**CG5382 Zinc finger protein-like 1 homolog, Drosophila melanogaster [Q9VD26]**

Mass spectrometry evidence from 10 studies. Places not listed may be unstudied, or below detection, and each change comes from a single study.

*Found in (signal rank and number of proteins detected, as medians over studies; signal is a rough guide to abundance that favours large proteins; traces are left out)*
  male accessory gland | #390 of 1500 (1 study)
  S2R+ cells | #1700 of 4200 (1 study)
  midgut | #1300 of 2400 (1 study)
  testis | #2800 of 5700 (1 study)
  prepupa | #3200 of 6900 (1 study)
  head | #3000 of 5800 (2 studies, 2400 to 3600)

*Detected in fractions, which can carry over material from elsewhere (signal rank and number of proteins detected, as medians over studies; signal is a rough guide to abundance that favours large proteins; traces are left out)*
  S2 cells, lipid droplets | #280 of 4100 (1 study)

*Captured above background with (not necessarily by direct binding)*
  NeutrAvidin pull-downs of biotinylated proteins from fat body of Drosophila melanogaster larvae 6 h after wing imaginal disc ablation; Golgi Mgat2-TurboID vs cytosolic V5-TurboID labeling: 5.3× (n=3)
  NeutrAvidin pull-downs of biotinylated proteins from fat body of Drosophila melanogaster larvae 6 h after wing imaginal disc ablation; ER BirA*G3-ER vs cytosolic V5-TurboID labeling: 8.3× (n=3)
  streptavidin pull-downs of biotinylated proteins from flies with pan-neuronal expression of TurboID-Rab2; active TurboID-Rab2 Q65L vs inactive TurboID-Rab2 S20N: 8.9× (n=4)